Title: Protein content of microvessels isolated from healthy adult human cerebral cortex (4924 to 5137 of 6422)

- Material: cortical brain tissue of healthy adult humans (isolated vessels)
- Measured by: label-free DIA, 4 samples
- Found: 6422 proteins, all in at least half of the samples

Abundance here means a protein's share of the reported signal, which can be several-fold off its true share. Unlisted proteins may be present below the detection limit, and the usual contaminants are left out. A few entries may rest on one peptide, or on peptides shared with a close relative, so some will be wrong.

gene_name	description	share (ppm)	detected_in
PPCS	Phosphopantothenate--cysteine ligase	6.1	3/4
MPHOSPH10	U3 small nucleolar ribonucleoprotein protein MPP10	6.1	3/4
NTNG2	Netrin-G2	6.1	3/4
LYVE1	Lymphatic vessel endothelial hyaluronic acid receptor 1	6.1	3/4
BRD1	Bromodomain-containing protein 1	6.1	3/4
TBC1D20	TBC1 domain family member 20	6.1	3/4
SELPLG	P-selectin glycoprotein ligand 1	6.1	2/4
CANT1	Soluble calcium-activated nucleotidase 1	6.1	3/4
PC	Pyruvate carboxylase, mitochondrial	6.1	3/4
RASA1	Ras GTPase-activating protein 1	6.1	3/4
PTGR2	Prostaglandin reductase 2	6.1	2/4
COG3	Conserved oligomeric Golgi complex subunit 3	6.1	3/4
IFT27	Intraflagellar transport protein 27 homolog	6.1	2/4
PDE8A	High affinity cAMP-specific and IBMX-insensitive 3',5'-cyclic phosphodiesterase 8A	6.1	3/4
DLGAP4	Disks large-associated protein 4	6.1	3/4
PRKCE	Protein kinase C epsilon type	6.1	3/4
GATAD2B	Transcriptional repressor p66-beta	6.1	3/4
SAA4	Serum amyloid A-4 protein	6	3/4
ITGA10	Integrin alpha-10	6	3/4
BRD4	Bromodomain-containing protein 4	6	3/4
PBRM1	Protein polybromo-1	6	3/4
WWP1	NEDD4-like E3 ubiquitin-protein ligase WWP1	6	3/4
WDFY3	WD repeat and FYVE domain-containing protein 3	6	3/4
PSMF1	Proteasome inhibitor PI31 subunit	6	3/4
CRYZL1	Quinone oxidoreductase-like protein 1	6	3/4
PYCR3	Pyrroline-5-carboxylate reductase 3	6	3/4
APOL1	Apolipoprotein L1	6	2/4
MTNAP1	Mitochondrial nucleoid-associated protein 1	6	3/4
GET1	Guided entry of tail-anchored proteins factor 1	6	4/4
CTHRC1	Collagen triple helix repeat-containing protein 1	6	3/4
GTF2H4	General transcription factor IIH subunit 4	6	3/4
KRR1	KRR1 small subunit processome component homolog	6	3/4
MRPS26	Small ribosomal subunit protein mS26	6	3/4
TMEM223	Transmembrane protein 223	6	2/4
RARS2	Probable arginine--tRNA ligase, mitochondrial	5.9	3/4
TRIM9	E3 ubiquitin-protein ligase TRIM9	5.9	3/4
INTS14	Integrator complex subunit 14	5.9	3/4
IKBKB	Inhibitor of nuclear factor kappa-B kinase subunit beta	5.9	3/4
URI1	Unconventional prefoldin RPB5 interactor 1	5.9	3/4
FZD7	Frizzled-7	5.9	3/4
COBL	Protein cordon-bleu	5.9	3/4
METTL26	Methyltransferase-like 26	5.9	3/4
STK38L	Serine/threonine-protein kinase 38-like	5.9	3/4
MED16	Mediator of RNA polymerase II transcription subunit 16	5.9	3/4
HACE1	E3 ubiquitin-protein ligase HACE1	5.9	3/4
CNOT9	CCR4-NOT transcription complex subunit 9	5.9	3/4
COQ8A	Atypical kinase COQ8A, mitochondrial	5.9	2/4
G6PC3	Glucose-6-phosphatase 3	5.9	3/4
MMS19	MMS19 nucleotide excision repair protein homolog	5.9	3/4
MED1	Mediator of RNA polymerase II transcription subunit 1	5.9	3/4
S100A2	Protein S100-A2	5.9	3/4
MED24	Mediator of RNA polymerase II transcription subunit 24	5.9	3/4
DCAKD	Dephospho-CoA kinase domain-containing protein	5.9	2/4
MED27	Mediator of RNA polymerase II transcription subunit 27	5.9	3/4
KIAA0930	Uncharacterized protein KIAA0930	5.9	3/4
SLC25A35	Solute carrier family 25 member 35	5.9	3/4
SUPT4H1	Transcription elongation factor SPT4	5.9	2/4
CMTR1	Cap-specific mRNA (nucleoside-2'-O-)-methyltransferase 1	5.9	3/4
RTF1	RNA polymerase-associated protein RTF1 homolog	5.9	3/4
NAA50	N-alpha-acetyltransferase 50	5.9	3/4
NT5DC1	5'-nucleotidase domain-containing protein 1	5.8	3/4
KDM2A	Lysine-specific demethylase 2A	5.8	3/4
POMK	Protein O-mannose kinase	5.8	3/4
PPP4R1	Serine/threonine-protein phosphatase 4 regulatory subunit 1	5.8	3/4
IGKV1-5	Immunoglobulin kappa variable 1-5	5.8	2/4
MOBP	Myelin-associated oligodendrocyte basic protein	5.8	3/4
SLC25A14	Brain mitochondrial carrier protein 1	5.8	3/4
UTP20	Small subunit processome component 20 homolog	5.8	3/4
FBXL16	F-box/LRR-repeat protein 16	5.8	3/4
AMDHD2	N-acetylglucosamine-6-phosphate deacetylase	5.8	3/4
FAH	Fumarylacetoacetase	5.8	3/4
SNX14	Sorting nexin-14	5.8	3/4
QSOX2	Sulfhydryl oxidase 2	5.8	3/4
SMPD3	Sphingomyelin phosphodiesterase 3	5.8	3/4
ATPAF1	ATP synthase mitochondrial F1 complex assembly factor 1	5.8	3/4
TSPYL1	Testis-specific Y-encoded-like protein 1	5.8	3/4
WDR20	WD repeat-containing protein 20	5.8	3/4
TRIM46	Tripartite motif-containing protein 46	5.8	3/4
YAP1	Transcriptional coactivator YAP1	5.8	2/4
CCDC12	Coiled-coil domain-containing protein 12	5.8	3/4
UNC13A	Protein unc-13 homolog A	5.8	3/4
NEO1	Neogenin	5.8	3/4
NRBP2	Nuclear receptor-binding protein 2	5.8	3/4
CDK16	Cyclin-dependent kinase 16	5.8	3/4
MRPL14	Large ribosomal subunit protein uL14m	5.8	2/4
GPKOW	G-patch domain and KOW motifs-containing protein	5.8	3/4
PRSS8	Prostasin	5.8	2/4
IRF2BPL	Probable E3 ubiquitin-protein ligase IRF2BPL	5.7	3/4
NDP	Norrin	5.7	3/4
ATRX	Transcriptional regulator ATRX	5.7	3/4
RBM28	RNA-binding protein 28	5.7	3/4
CDK17	Cyclin-dependent kinase 17	5.7	2/4
UNG	Uracil-DNA glycosylase	5.7	3/4
TVP23B	Golgi apparatus membrane protein TVP23 homolog B	5.7	3/4
VBP1	Prefoldin subunit 3	5.7	3/4
S1PR2	Sphingosine 1-phosphate receptor 2	5.7	3/4
GALNT11	Polypeptide N-acetylgalactosaminyltransferase 11	5.7	3/4
AKT3	RAC-gamma serine/threonine-protein kinase	5.7	3/4
KATNAL1	Katanin p60 ATPase-containing subunit A-like 1	5.7	3/4
DAB2IP	Disabled homolog 2-interacting protein	5.7	3/4
FYTTD1	UAP56-interacting factor	5.7	3/4
PKN1	Serine/threonine-protein kinase N1	5.7	3/4
UBE4B	Ubiquitin conjugation factor E4 B	5.7	2/4
GAD1	Glutamate decarboxylase 1	5.7	2/4
THYN1	Thymocyte nuclear protein 1	5.7	3/4
SASH1	SAM and SH3 domain-containing protein 1	5.7	3/4
VEZF1	Vascular endothelial zinc finger 1	5.7	3/4
PEX5L	PEX5-related protein	5.7	3/4
GLRX	Glutaredoxin-1	5.7	3/4
SHPK	Sedoheptulokinase	5.7	3/4
ARHGEF1	Rho guanine nucleotide exchange factor 1	5.6	3/4
ATP5PF	ATP synthase peripheral stalk subunit F6, mitochondrial	5.6	3/4
FBN1	Fibrillin-1	5.6	3/4
DCAF8	DDB1- and CUL4-associated factor 8	5.6	3/4
GDAP2	Ganglioside-induced differentiation-associated protein 2	5.6	3/4
UVRAG	UV radiation resistance-associated gene protein	5.6	3/4
PGP	Glycerol-3-phosphate phosphatase	5.6	2/4
C1QL3	Complement C1q-like protein 3	5.6	3/4
REEP1	Receptor expression-enhancing protein 1	5.6	3/4
PUM2	Pumilio homolog 2	5.6	3/4
LZTFL1	Leucine zipper transcription factor-like protein 1	5.6	3/4
CDKN2AIP	CDKN2A-interacting protein	5.6	3/4
MRPL28	Large ribosomal subunit protein bL28m	5.6	3/4
SP1	Transcription factor Sp1	5.6	2/4
MAN1C1	Mannosyl-oligosaccharide 1,2-alpha-mannosidase IC	5.6	3/4
GCSH	Glycine cleavage system H protein, mitochondrial	5.6	3/4
TAF4	Transcription initiation factor TFIID subunit 4	5.6	4/4
ZC3H14	Zinc finger CCCH domain-containing protein 14	5.5	3/4
ABLIM3	Actin-binding LIM protein 3	5.5	3/4
PITPNM2	Membrane-associated phosphatidylinositol transfer protein 2	5.5	2/4
MVK	Mevalonate kinase	5.5	3/4
RBPMS	RNA-binding protein with multiple splicing	5.5	3/4
PRPS2	Ribose-phosphate pyrophosphokinase 2	5.5	3/4
RBMS1	RNA-binding motif, single-stranded-interacting protein 1	5.5	3/4
SMARCB1	SWI/SNF-related matrix-associated actin-dependent regulator of chromatin subfamily B member 1	5.5	3/4
RBM26	RNA-binding protein 26	5.5	3/4
NRDC	Nardilysin	5.5	3/4
GCLM	Glutamate--cysteine ligase regulatory subunit	5.5	3/4
CPNE4	Copine-4	5.5	3/4
SMYD5	Protein-lysine N-trimethyltransferase SMYD5	5.5	3/4
LSG1	Large subunit GTPase 1 homolog	5.5	3/4
GJC1	Gap junction gamma-1 protein	5.5	3/4
CBS	Cystathionine beta-synthase	5.5	3/4
PPP2R5A	Serine/threonine-protein phosphatase 2A 56 kDa regulatory subunit alpha isoform	5.5	3/4
UBE2H	Ubiquitin-conjugating enzyme E2 H	5.5	3/4
CMTM8	CKLF-like MARVEL transmembrane domain-containing protein 8	5.5	3/4
DLC1	Rho GTPase-activating protein 7	5.5	3/4
LCN2	Neutrophil gelatinase-associated lipocalin	5.4	3/4
MANEAL	Glycoprotein endo-alpha-1,2-mannosidase-like protein	5.4	3/4
NOC3L	Nucleolar complex protein 3 homolog	5.4	3/4
SIL1	Nucleotide exchange factor SIL1	5.4	3/4
IL36G	Interleukin-36 gamma	5.4	2/4
HSPBP1	Hsp70-binding protein 1	5.4	3/4
PHPT1	14 kDa phosphohistidine phosphatase	5.4	3/4
RRP8	Ribosomal RNA-processing protein 8	5.4	3/4
AVL9	Late secretory pathway protein AVL9 homolog	5.4	3/4
TGFBR2	TGF-beta receptor type-2	5.4	3/4
PAK3	Serine/threonine-protein kinase PAK 3	5.4	2/4
TRIM38	E3 ubiquitin-protein ligase TRIM38	5.4	3/4
TEX2	Testis-expressed protein 2	5.4	3/4
MRPL41	Large ribosomal subunit protein mL41	5.4	3/4
LCMT1	Leucine carboxyl methyltransferase 1	5.4	3/4
SP100	Nuclear autoantigen Sp-100	5.4	3/4
TRIM33	E3 ubiquitin-protein ligase TRIM33	5.4	3/4
SERPINB5	Serpin B5	5.4	2/4
ERBIN	Erbin	5.4	3/4
LSM3	U6 snRNA-associated Sm-like protein LSm3	5.3	4/4
FABP7	Fatty acid-binding protein, brain	5.3	3/4
MED17	Mediator of RNA polymerase II transcription subunit 17	5.3	3/4
MT2A	Metallothionein-2	5.3	2/4
CCDC86	Coiled-coil domain-containing protein 86	5.3	3/4
PTPN12	Tyrosine-protein phosphatase non-receptor type 12	5.3	3/4
OSGEPL1	tRNA N6-adenosine threonylcarbamoyltransferase, mitochondrial	5.3	2/4
RNF123	E3 ubiquitin-protein ligase RNF123	5.3	3/4
CNOT10	CCR4-NOT transcription complex subunit 10	5.3	3/4
KCTD8	BTB/POZ domain-containing protein KCTD8	5.3	3/4
MTHFR	Methylenetetrahydrofolate reductase (NADPH)	5.3	3/4
TMEFF2	Tomoregulin-2	5.3	3/4
PPP6R3	Serine/threonine-protein phosphatase 6 regulatory subunit 3	5.3	3/4
HMGN4	High mobility group nucleosome-binding domain-containing protein 4	5.3	2/4
FLAD1	FAD synthase	5.3	3/4
TAF6	Transcription initiation factor TFIID subunit 6	5.3	3/4
AP5Z1	AP-5 complex subunit zeta-1	5.3	3/4
ACTR6	Actin-related protein 6	5.3	3/4
MUSTN1	Musculoskeletal embryonic nuclear protein 1	5.3	3/4
NFRKB	Nuclear factor related to kappa-B-binding protein	5.2	3/4
UBAC1	Ubiquitin-associated domain-containing protein 1	5.2	3/4
MAP1LC3B2/MAP1LC3B	Microtubule-associated protein 1 light chain 3 beta 2	5.2	3/4
XPNPEP3	Xaa-Pro aminopeptidase 3	5.2	2/4
BRAF	Serine/threonine-protein kinase B-raf	5.2	2/4
IRF3	Interferon regulatory factor 3	5.2	2/4
COA1	Cytochrome c oxidase assembly factor 1 homolog	5.2	3/4
H2AC11/H2AC7/H2AC20/…	Histone H2A type 1	5.2	2/4
NLE1	Notchless protein homolog 1	5.2	3/4
NOP14	Nucleolar protein 14	5.2	3/4
ANO8	Anoctamin-8	5.2	3/4
IDS	Iduronate 2-sulfatase	5.2	2/4
NF2	Merlin	5.2	3/4
SLC1A5	Neutral amino acid transporter B(0)	5.2	4/4
ZC2HC1A	Zinc finger C2HC domain-containing protein 1A	5.2	3/4
AMFR	E3 ubiquitin-protein ligase AMFR	5.2	2/4
TPD52L1	Tumor protein D53	5.2	3/4
TREX2	Three prime repair exonuclease 2	5.2	2/4
SMG8	Nonsense-mediated mRNA decay factor SMG8	5.2	3/4
MED20	Mediator of RNA polymerase II transcription subunit 20	5.2	2/4
CTNNAL1	Alpha-catulin	5.1	3/4
EIF2A	Eukaryotic translation initiation factor 2A	5.1	3/4
NOP9	Nucleolar protein 9	5.1	3/4
CAMK1D	Calcium/calmodulin-dependent protein kinase type 1D	5.1	3/4
POLR3F	DNA-directed RNA polymerase III subunit RPC6	5.1	3/4
GRIA4	Glutamate receptor 4	5.1	3/4
PAK1IP1	p21-activated protein kinase-interacting protein 1	5.1	3/4
PRORP	Mitochondrial ribonuclease P catalytic subunit	5.1	3/4
MAGI3	Membrane-associated guanylate kinase, WW and PDZ domain-containing protein 3	5.1	3/4